## GRAMD4, GRAM domain-containing protein 4, Homo sapiens [Q6IC98]

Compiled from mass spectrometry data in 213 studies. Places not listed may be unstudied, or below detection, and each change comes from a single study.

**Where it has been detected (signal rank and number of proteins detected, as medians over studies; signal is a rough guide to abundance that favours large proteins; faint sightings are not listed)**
  high-grade glioma — #220 of 4600 (1 study)
  iPSC-derived midbrain progenitor cells — #1000 of 6700 (1 study)
  adrenal gland — #1100 of 6300 (1 study)
  ML-2 cells — #1100 of 5800 (1 study)
  retinal pigment epithelium — #2000 of 7100 (1 study)
  iPSC-derived macrophages — #2100 of 7200 (2 studies, 1700 to 2600)
  CD4+ T cells — #2300 of 7700 (1 study)
  monocyte-derived macrophages — #2000 of 5700 (5 studies, 1300 to 2400)
  liver spheroids — #2100 of 5900 (1 study)
  OCI-AML3 cells — #2000 of 5200 (2 studies, 1400 to 2700)
  primary hepatocytes — #2100 of 5400 (2 studies, 1200 to 3000)
  HL-60 cells — #2200 of 5700 (3 studies, 2000 to 3500)
  synovial membrane — #2400 of 7000 (1 study)
  heart — #2000 of 4400 (2 studies, 1500 to 2400)
  pleura — #2200 of 5500 (1 study)
  pelvis bone marrow — #2200 of 5500 (1 study)
  oral squamous cell carcinoma — #2100 of 4600 (1 study)
  3D bone model — #1800 of 3300 (1 study)
  AML cells — #2400 of 6300 (2 studies, 2100 to 2800)
  TEX cells — #2600 of 6800 (1 study)
  SK-MEL-28 cells — #2700 of 7000 (2 studies, 2100 to 3300)
  K029A cells — #2700 of 6600 (1 study)
  PLB-985 cells — #2500 of 5900 (1 study)
  prefrontal cortex — #3100 of 8500 (1 study)
  MOLT-4 cells — #2600 of 6100 (1 study)
  skin tumor — #2700 of 6500 (1 study)
  SaOS-2 cells — #2800 of 7000 (1 study)
  adipose tissue mast cells — #1900 of 3000 (1 study)
  Ewing sarcoma cells — #2900 of 7300 (1 study)
  451Lu cells — #2200 of 4000 (1 study)
  GP2d cells — #2900 of 6700 (1 study)
  2-cell embryo — #2800 of 6100 (1 study)
  microglia — #3000 of 7200 (1 study)
  MV4-11 cells — #3000 of 6700 (5 studies, 1700 to 4900)
  vertebra bone marrow — #2700 of 5400 (1 study)
  right atrial appendage — #2400 of 3900 (1 study)
  iPSC-derived microglia — #3200 of 6700 (2 studies, 1700 to 4600)
  T47D cells — #2900 of 5600 (1 study)
  THP-1 cells — #2900 of 5500 (6 studies, 2100 to 3800)
  MCF7 and T47D cells — #3400 of 7400 (1 study)
  hepatocytes — #2500 of 4000 (4 studies, 1700 to 3100)
  OCI-AML2 cells — #2900 of 5200 (2 studies, 2500 to 3300)
  BT-474 cells — #3500 of 7700 (2 studies, 1800 to 5300)
  right atrium — #2900 of 5200 (2 studies, 2500 to 3400)
  NCI-H929 cells — #3700 of 8500 (1 study)
  iPSC-derived neuronal cells — #3600 of 7600 (1 study)
  blood neutrophils — #2700 of 4400 (2 studies, 2600 to 2800)
  liver — #3000 of 5400 (8 studies, middle half 2800 to 3200)
  iPSC-derived neural cells — #3700 of 8300 (1 study)
  22Rv1 cells — #3500 of 7300 (1 study)
  SK-BR-3 cells — #3100 of 5600 (1 study)
  MEL202 R625G-DEG cells — #3700 of 7900 (1 study)
  pancreatic neuroendocrine neoplasm — #3500 of 7000 (1 study)
  left ventricle — #3500 of 6700 (2 studies, 3000 to 3900)
  heart left ventricle — #3500 of 6800 (2 studies, 3200 to 3700)
  THP-1 macrophages — #3100 of 5500 (5 studies, 1800 to 4500)
  tonsil — #3100 of 5000 (1 study)
  SKM-1 cells — #3400 of 6000 (1 study)
  white matter — #3700 of 6900 (1 study)
  MAST109 cells — #4100 of 8700 (1 study)
  NCI-H1568 cells — #3700 of 7200 (1 study)
  colon goblet cells — #3600 of 6800 (1 study)
  OCI-Ly1 cells — #3900 of 7900 (1 study)
  craniopharyngioma — #3200 of 5300 (1 study)
  neutrophils — #3100 of 5000 (1 study)
  U1 cells (Homo sapiens with Human immunodeficiency virus 1) — #3600 of 6400 (1 study)
  bile duct — #3100 of 4600 (1 study)
  Jurkat cells — #3900 of 7500 (6 studies, 3300 to 5800)
  EOL-1 cells — #3500 of 5900 (1 study)
  MCF10A cells — #3700 of 6500 (2 studies, 3400 to 4000)
  Mast97 cells — #4300 of 8700 (1 study)
  lung — #4300 of 8800 (3 studies, 4000 to 5300)
  hippocampus — #3400 of 5300 (1 study)
  T-ALL cells — #4000 of 7500 (1 study)
  MDA-MB-468 cells — #4200 of 8200 (2 studies, 3300 to 5100)
  MM1 cells — #3600 of 5900 (1 study)
  OCI-AML5 cells — #3600 of 5900 (1 study)
  peripheral blood AML blasts — #3500 of 5500 (1 study)
  NCI-H292 cells — #3700 of 6000 (1 study)
  entorhinal cortex — #3300 of 4800 (1 study)
  H441 cells — #4100 of 7600 (1 study)
  iPSC-derived retinal pigment epithelium — #4100 of 7600 (1 study)
  leukemic stem/progenitor cells — #4200 of 7800 (1 study)
  cardiac organoids — #3400 of 5100 (2 studies, 2400 to 4500)
  PL-21 cells — #3600 of 5700 (1 study)
  CA1 region of hippocampus — #3500 of 5300 (1 study)
  induced neurons — #4200 of 7600 (3 studies, 3900 to 5100)
  peripheral blood leukemia cells — #3600 of 5600 (3 studies, 3400 to 3800)
  RS4;11 cells — #3700 of 5800 (1 study)
  U-937 cells — #3800 of 6100 (4 studies, 2500 to 4700)
  left atrium — #3500 of 5300 (1 study)
  perirhinal cortex — #3400 of 4900 (1 study)
  jejunal enterocytes — #3800 of 6200 (1 study)
  SUM159PT cells — #3700 of 5600 (1 study)
  N/TERT-1 keratinocytes — #4100 of 6900 (1 study)
  RKO cells — #3800 of 5900 (1 study)
  SH-SY5Y cells — #4700 of 9000 (4 studies, 4100 to 5800)
  valve interstitial cells — #4300 of 7600 (1 study)
  medulloblastoma — #4500 of 8200 (1 study)
  JJN-3 cells — #4500 of 8400 (1 study)
  PANC-1 cells — #4600 of 8600 (1 study)
  differentiated neural progenitor cells — #3800 of 5900 (1 study)
  KBM-7 cells — #4300 of 7500 (1 study)
  medulloblastoma tumor — #4500 of 8300 (1 study)
  SIG-M5 cells — #3800 of 5800 (1 study)
  induced hepatocytes — #3900 of 5900 (1 study)
  GSC456 glioblastoma stem cells — #4200 of 7000 (1 study)
  SW480 cells — #4700 of 8800 (2 studies, 4600 to 4800)
  MDA-MB-231-LM2 cells — #3800 of 5600 (1 study)
  myocardium — #3900 of 6000 (1 study)
  temporal cortex — #3700 of 5300 (1 study)
  placenta barrier model — #4300 of 7000 (1 study)
  NCI-H660 cells — #5000 of 9500 (1 study)
  colorectal tumor — #4600 of 8000 (2 studies, 4200 to 5100)
  brain — #4100 of 6300 (1 study)
  enteroids — #4200 of 6300 (1 study)
  Calu-3 cells (Homo sapiens with Severe acute respiratory syndrome coronavirus 2) — #4500 of 7400 (2 studies, 4000 to 5100)
  THP-1 macrophages (Homo sapiens with Vaccinia virus) — #4500 of 7200 (1 study)
  cultured adipocytes — #4100 of 6000 (1 study)
  BE(2)-C cells — #4600 of 7400 (1 study)
  jejunal enteroids — #4400 of 6700 (1 study)
  metastatic pancreatic ductal adenocarcinoma tumor — #4500 of 7000 (1 study)
  cortical organoids — #4200 of 6100 (1 study)
  iPSC-derived dopaminergic neurons — #5100 of 8800 (1 study)
  cerebral organoids — #4800 of 7800 (1 study)
  glioblastoma cells — #4500 of 6800 (2 studies, 4300 to 4700)
  tumor — #4400 of 6200 (1 study)
  SK-N-BE(2) cells — #4800 of 7600 (1 study)
  Merkel cell carcinoma xenograft tumor (Homo sapiens with Mus musculus) — #5700 of 11000 (1 study)
  iPSC-derived cardiomyocytes — #5800 of 11000 (1 study)
  Huh7 cells — #5500 of 9800 (3 studies, 2300 to 6500)
  transplanted colon organoids — #4600 of 6700 (1 study)
  skin organoid epidermis — #4700 of 7100 (1 study)
  pancreatic tumor — #5100 of 8200 (2 studies, 4300 to 6000)
  breast tumor — #4700 of 6700 (1 study)
  AsPC-1 cells — #4700 of 6700 (1 study)
  ovarian tumor — #5100 of 8100 (2 studies, 4900 to 5400)
  MCF7 cells — #5100 of 7800 (7 studies, 3900 to 5600)
  mobilized peripheral blood CD34+ cells — #5200 of 8300 (1 study)
  Calu-3 cells — #4900 of 7400 (1 study)
  KCNR cells — #5400 of 8700 (1 study)
  K562 cells — #5100 of 7800 (2 studies, 4600 to 5700)
  HEK293 cells — #6100 of 11000 (1 study)
  SW1463 cells — #5500 of 8600 (1 study)
  melanoma — #5100 of 7300 (1 study)
  SK-MEL-2 cells — #5500 of 8000 (1 study)
  ARPE-19 cells — #5700 of 8300 (1 study)
  blood outgrowth endothelial cells — #5700 of 8300 (1 study)
  HUVEC — #5800 of 8500 (1 study)
  cardiac endothelial cells — #5900 of 8400 (1 study)
  head and neck squamous cell carcinoma tumor — #6300 of 9200 (1 study)
  LS180 cells — #7300 of 11000 (1 study)

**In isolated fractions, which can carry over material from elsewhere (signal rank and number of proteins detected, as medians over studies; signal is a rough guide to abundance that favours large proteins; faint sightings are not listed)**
  monocyte-derived macrophages, cell surface — #250 of 890 (1 study)
  retinal pigment epithelium, mitochondria-enriched fraction — #680 of 4100 (1 study)
  HEK293T cells, REEP5-positive ER membrane vesicles — #670 of 3700 (1 study)

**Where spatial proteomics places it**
  endoplasmic reticulum — HEK293 cells, SGBS adipocytes, THP-1 cells, iNeurons
  endoplasmic reticulum, including peroxisome — HCC827 cells, NCI-H322 cells

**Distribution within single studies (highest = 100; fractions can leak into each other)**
  HCC1187 cells 100, HCC70 cells 70, HCC1569 cells 69, SK-BR-3 cells 55, down to HCC1937 cells 40
  HCC1419 cells 100, HCC1143 cells 69, MCF7 cells 58, T47D cells 54, down to SUM149PT cells 29
  MDA-MB-453 cells 100, SUM185PE cells 57, HCC2157 cells 42, HCC1599 cells 34, down to HCC1937 cells 23
  ML-2 cells 100, HL-60 cells 41, PLB-985 cells 28, OCI-AML3 cells 28, down to UT-7 cells 2
  COG-LL-355h cells 100, SUP-B15 cells 85, COG-LL-402h cells 85, PF-382 cells 82, down to P30-OHKUBO cells 23
  Jurkat cells 100, K562 cells 51, MCF7 cells 43, SK-MEL-2 cells 36, down to LPS141 cells 25
  fractions of HEK293T cells: REEP5-positive ER membrane vesicles 100, microsomes 17, whole 7

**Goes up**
  human cerebral organoids derived from stem cells; day 25 vs day 0 of differentiation: 1.7x (n=4)
  human cerebral organoids derived from stem cells; day 43 vs day 0 of differentiation: 2x (n=4)
  human cerebral organoids derived from stem cells; day 70 vs day 0 of differentiation: 1.8x (n=4)
  human cerebral organoids derived from stem cells; day 120 vs day 0 of differentiation: 1.7x (n=4)
  10-week cortical organoids differentiated from human induced pluripotent stem cells vs human induced pluripotent stem cells (UCLiOO017-A-1 line); cortical organoids (IDMA medium) vs undifferentiated iPSCs: quantified only in IDMA organoid (n=3)
  10-week cortical organoids differentiated from human induced pluripotent stem cells vs human induced pluripotent stem cells (UCLiOO017-A-1 line); cortical organoids (BrainPhys medium) vs undifferentiated iPSCs: quantified only in BrainPhys organoid (n=3)
  embryoid bodies differentiated from human H9 embryonic stem cells vs human H9 embryonic stem cells; embryoid body differentiation vs undifferentiated stem cells: 1.4x (n=3)
  embryoid bodies differentiated from human HS980 embryonic stem cells vs human HS980 embryonic stem cells; embryoid body differentiation vs undifferentiated stem cells: 1.4x (n=3)
  human GSC456 glioblastoma stem cells; YRDC knockdown vs control knockdown, both in high threonine medium: 1.5x (n=4)
  human HEK293T cells; chronic heat stress 39 °C for 4 days vs 37 °C, Hsp90β knockout: 1.5x (n=3)
  NP-40-insoluble fraction of human IMR90 lung fibroblasts; replicative senescent vs proliferative: 1.7x (n=4)
  NP-40-insoluble fraction of human IMR90 lung fibroblasts; replicative senescent vs proliferative, both ATP-supplemented: 1.7x (n=4)
  total lysate of human IMR90 lung fibroblasts; replicative senescent vs proliferative: 1.7x (n=4)
  proliferative early-passage human IMR90 lung fibroblasts; serum starvation (0.01% FBS, 1 day) vs complete medium: 1.6x (n=3)
  induced hepatocytes differentiated from human iPSCs in culture vs human induced pluripotent stem cells; induced hepatocytes vs iPSCs, both control: 2.3x (n=5)
  human hiPSC-derived Ngn2-induced neurons vs human hiPSCs; Ngn2-induced neurons (18 days) vs hiPSCs: 15x (n=2)
  H9 human embryonic stem cells differentiating into induced neurons by NGN2 induction; day 2 vs day 0 of neuronal differentiation: 1.4x (n=2)
  H9 human embryonic stem cells differentiating into induced neurons by NGN2 induction; day 4 vs day 0 of neuronal differentiation: 1.4x (n=2)
  H9 human embryonic stem cells differentiating into induced neurons by NGN2 induction; day 6 vs day 0 of neuronal differentiation: 1.5x (n=2)
  H9 human embryonic stem cells differentiating into induced neurons by NGN2 induction; day 8 vs day 0 of neuronal differentiation: 1.4x (n=2); this study has 2 more such comparisons
  human iPSC-derived cells carrying doxycycline-inducible NGN2, cultured feeder-free; day 7 of neuronal induction vs undifferentiated iPSCs: 2.5x (n=3)
  human iPSC-derived cells carrying doxycycline-inducible NGN2, cultured feeder-free; day 14 of neuronal induction vs undifferentiated iPSCs: 3.6x (n=3)
  human induced pluripotent stem cells differentiated into keratinocytes in culture; day 17 of differentiation vs day 0: 2.4x (n=5)
  human KOLF2.1J iPSCs differentiated into neurons in culture; day 7 of neuronal differentiation vs undifferentiated iPSCs: 2.3x (n=5)
  human KOLF2.1J iPSCs differentiated into neurons in culture; day 10 of neuronal differentiation vs undifferentiated iPSCs: 2.4x (n=5)
  human KOLF2.1J iPSCs differentiated into neurons in culture; day 14 of neuronal differentiation vs undifferentiated iPSCs: 2.7x (n=5)
  human KOLF2.1J iPSCs differentiated into neurons in culture; day 21 of neuronal differentiation vs undifferentiated iPSCs: 3.5x (n=5)
  human KOLF2.1J iPSCs differentiated into neurons in culture; day 28 of neuronal differentiation vs undifferentiated iPSCs: 2.5x (n=5)
  human NGN3-inducible iPSC-derived neurons (NGN3m line) differentiated in culture; day 5 vs day 3 of doxycycline-induced NGN3 differentiation: quantified only in Day 5 (n=3)
  human Ff-I01 iPSCs differentiated into hepatocyte-like cells in 2D culture; day 4 of differentiation vs day 0 iPSCs: 1.8x (n=2)
  human Ff-I01 iPSCs differentiated into hepatocyte-like cells in 2D culture; day 7 of differentiation vs day 0 iPSCs: 1.9x (n=3)
  human Ff-I01 iPSCs differentiated into hepatocyte-like cells in 2D culture; day 9 of differentiation vs day 0 iPSCs: 2.2x (n=3)
  human Ff-I01 iPSCs differentiated into hepatocyte-like cells in 2D culture; day 11 of differentiation vs day 0 iPSCs: 3.1x (n=3); this study has 3 more such comparisons
  human MOLM-14 acute myeloid leukemia cells; crenolanib plus HPI-1 combination vs DMSO control: 1.3x (n=3)
  primary human monocyte-derived macrophages differentiated in vitro from blood CD14+ monocytes; M2a (M-CSF, then IL-4 and IL-13) vs M1 (GM-CSF, then LPS and IFN-γ): quantified only in M2a (n=4)
  primary human monocyte-derived macrophages differentiated in vitro from blood CD14+ monocytes; M2c (M-CSF, then IL-10) vs M1 (GM-CSF, then LPS and IFN-γ): quantified only in M2c (n=4)
  human OMM2.5 uveal melanoma cells expressing Cas9 with a doxycycline-inducible CDS2 sgRNA; doxycycline-induced CDS2 knockout vs DMSO vehicle: 1.5x (n=3)
  human ReNcell neural stem cells differentiated into neurons; day 8 vs day 0 of neuronal induction, 2D culture: 1.8x (n=2)
  human ReNcell neural stem cells differentiated into neurons; day 18 vs day 0 of neuronal induction, 2D culture: 2.2x (n=2)
  human ReNcell neural stem cells differentiated into neurons; day 18 vs day 0 of neuronal induction, 3D culture: 1.4x (n=2)
  human SH-SY5Y neuroblastoma cells; differentiated vs undifferentiated, wild type: 2.6x (n=3)
  human SH-SY5Y neuroblastoma cells; differentiation for 10 days vs undifferentiated, wild type: 1.9x (n=3)
  human SK-MEL-2 melanoma cells; CDS2 knockout vs control sgRNA: 1.9x (n=4)
  human SW1222 colorectal cancer cells; hypoxia vs normoxia, both at pH 7.4: 1.9x (n=3)
  human SW1222 colorectal cancer cells; hypoxia vs normoxia, both at pH 6.4: 2x (n=3)
  human SW1222 colorectal cancer cells; acidic pH 6.4 vs pH 7.4, both in hypoxia: 1.5x (n=3)

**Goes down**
  primary B cells isolated from human peripheral blood and cultured; EBV infection (2 days) vs uninfected: 1.5x (n=3)
  primary B cells isolated from human peripheral blood and cultured; EBV infection (4 days) vs uninfected: 2.2x (n=3)
  primary B cells isolated from human peripheral blood and cultured; EBV infection (7 days) vs uninfected: 2.1x (n=3)
  primary B cells isolated from human peripheral blood and cultured; EBV infection (14 days) vs uninfected: 2.1x (n=3)
  primary B cells isolated from human peripheral blood and cultured; EBV infection (28 days) vs uninfected: 2.7x (n=3)
  extracellular vesicles isolated from the interstitium of human colon tissue; colon tumour vs non-tumour mucosa: 1.7x (n=10)
  cultured human cells; FBL knockdown vs scrambled control, 48 h: 1.3x (n=3)
  cultured human cells; FBL knockdown vs scrambled control, 96 h: 1.4x (n=3)
  FACS-sorted erythroid cells from in vitro differentiation of human CD34+ hematopoietic stem and progenitor cells; polychromatophilic stage vs late basophilic stage: 1.7x (n=4)
  human HEK293T cells; chronic heat stress 39 °C for 1 day vs 37 °C, wild type: 2.6x (n=3)
  human HL-60 acute myeloid leukemia cells; venetoclax-azacitidine resistant subline vs parental: 2.8x (n=4)
  human HL-60 clone 15 cells; sodium butyrate plus IL-5 (5 days) vs undifferentiated: 1.6x (n=4)
  human Huh7.5 hepatoma cells transduced with lentivirus; Zika virus infection vs mock, in empty-vector control cells: quantified only in control mock (n=4)
  human induced pluripotent stem cells differentiated into keratinocytes in culture; passage 0 vs day 17 of differentiation: 1.8x (n=5)
  human K029A melanoma cells; chronic BRAF-inhibitor resistant vs parental, both DMSO-treated: 9.8x (n=3)
  liver tissue from patients with hepatocellular carcinoma; hepatocellular carcinoma tumor vs adjacent non-tumor tissue: 2.2x (n=124)
  surface proteins of human monocyte-derived macrophages differentiated in culture from CD14+ blood monocytes; interferon gamma (M1 polarisation) vs M-CSF-only control: 2.1x (n=2)
  surface proteins of human monocyte-derived macrophages differentiated in culture from CD14+ blood monocytes; interleukin-4 (M2a polarisation) vs M-CSF-only control: 3.7x (n=2)
  in vitro polarized macrophages derived from blood monocytes of healthy donors; M1 polarization (LPS + IFN-gamma) vs M2 polarization (IL-4 + IL-13): 8.5x (n=3)
  human induced pluripotent stem cell-derived retinal pigment epithelium monolayers; 12 h after enzymatic dissociation vs undissociated monolayer: 1.3x (n=3)
  human induced pluripotent stem cell-derived retinal pigment epithelium monolayers; 48 h after enzymatic dissociation vs undissociated monolayer: 1.5x (n=3)
  in vitro differentiated human SGBS adipocytes; 10 µM TBBPA vs DMSO (8 days): 2.3x (n=4)
  in vitro differentiated human SGBS adipocytes; 10 µM TCBPA vs DMSO (8 days): 1.6x (n=4)
  human SW620 colorectal adenocarcinoma cells vs human SW480 colorectal adenocarcinoma cells; SW620 vs SW480 cells: 1.9x (n=3)

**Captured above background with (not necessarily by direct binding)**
  anti-IGF2BP3 or control IgG immunoprecipitates from human HCT116 cells; anti-IGF2BP3 pull-down vs control IgG, DMSO vehicle: quantified only in IGF2BP3 DMSO (n=3)
  anti-IGF2BP3 or control IgG immunoprecipitates from human HCT116 cells; anti-IGF2BP3 pull-down vs control IgG, tunicamycin: quantified only in IGF2BP3 tunicamycin (n=3)
  anti-IGF2BP3 or control IgG immunoprecipitates from human HCT116 cells; anti-IGF2BP3 pull-down with RNase wash vs control IgG, DMSO vehicle: quantified only in IGF2BP3 DMSO RNase (n=3)
  streptavidin pull-downs from ER membrane fractions of human HEK293T cells treated with oleic acid; TurboID-TMEM120A vs TurboID-NES: 8.8x (n=3)
  GFP-Trap pull-downs from lentivirally transduced human HUVECs; mEGFP-SEC22B pull-down vs mEGFP alone pull-down: quantified only in SEC22B-GFP (n=3)
  BioID proximity-labelled proteins from human T-REx HEK293 cells; NS4A BioID vs negative control: 7.2x (n=4)

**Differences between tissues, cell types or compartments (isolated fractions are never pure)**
  Homo sapiens CD4+ T cells; membrane/organelle fraction vs cytosol, resting cells: 1.6x higher (n=3)
  human HEK293T cells expressing cleavable epitope-tagged REEP5; microsomes vs cell lysate: 2.4x higher (n=3)

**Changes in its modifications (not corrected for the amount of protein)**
  K127 ubiquitylation (GlyGly on lysine) (Q6IC98): left atrial appendage tissue of patients undergoing cardiac valve surgery; atrial fibrillation vs sinus rhythm: 2x higher (n=3)
  K133 ubiquitylation (GlyGly on lysine) (Q6IC98): left atrial appendage tissue of patients undergoing cardiac valve surgery; atrial fibrillation vs sinus rhythm: 1.5x higher (n=3)
  K432 ubiquitylation (GlyGly on lysine) (Q6IC98): left atrial appendage tissue of patients undergoing cardiac valve surgery; atrial fibrillation vs sinus rhythm: 2.3x higher (n=3)
  K521 ubiquitylation (GlyGly on lysine) (Q6IC98): left atrial appendage tissue of patients undergoing cardiac valve surgery; atrial fibrillation vs sinus rhythm: 1.7x higher (n=3)
  S24 phosphorylation (Q6IC98): human pancreatic ductal adenocarcinoma cells; copanlisib plus subasumstat (24 h) vs vehicle control (24 h): 1.5x higher (n=3)
  S24 phosphorylation (Q6IC98): human SW837 colorectal cancer cells; MRTX1257 (72 h) vs DMSO: 1.7x higher (n=4)
  S24 phosphorylation (Q6IC98): human U251 glioblastoma cells; 10 µM ALGERNON (72 h) vs untreated: 1.9x lower (n=4)
  S28 phosphorylation (Q6IC98): human U251 glioblastoma cells; 10 µM ALGERNON (72 h) vs untreated: 1.9x lower (n=4)